== Zea mays LOC100283929 (Jasmonate-induced protein) ==

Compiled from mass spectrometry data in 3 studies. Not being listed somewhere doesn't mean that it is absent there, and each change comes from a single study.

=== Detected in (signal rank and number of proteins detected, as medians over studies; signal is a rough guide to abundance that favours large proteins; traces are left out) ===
• leaf; no. 520 of 1500 (1 study)
• root; no. 570 of 1600 (2 studies, 280 to 850)
• callus; no. 960 of 1400 (1 study)

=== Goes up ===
• leaves of popcorn maize seedlings of the osmotic-tolerant inbred line 1824-2 | PEG osmotic stress vs control in tolerant line | 4.9× (n=3)